Title: Danio rerio 5-oxoprolinase (oplah)

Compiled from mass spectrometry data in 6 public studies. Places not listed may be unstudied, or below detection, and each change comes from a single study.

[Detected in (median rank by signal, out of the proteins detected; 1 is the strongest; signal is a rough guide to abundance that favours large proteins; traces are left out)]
liver | no. 1300 of 5200 (1 study)
sperm | no. 1800 of 4700 (1 study)
ventricle | no. 2100 of 5000 (1 study)
eye | no. 1700 of 2700 (1 study)
atrium | no. 2400 of 5300 (1 study)
larval trunk | no. 2700 of 5700 (1 study)
PAC2 cells | no. 4400 of 6400 (1 study)

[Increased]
day 14 (stationary phase) vs day 8 (exponential phase) — zebrafish PAC2 embryonic cell line cultured cells — 1.6x (n=4)
day 28 (late stationary phase) vs day 4 (early exponential phase) — zebrafish PAC2 embryonic cell line cultured cells — 3.2x (n=3)
day 18 (early stationary phase) vs day 7 (mid-exponential phase) — zebrafish PAC2 embryonic cell line cultured cells — 2.2x (n=3)

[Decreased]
bbs1 knockout vs wild type — whole eyes of adult zebrafish — 2.8x (n=4)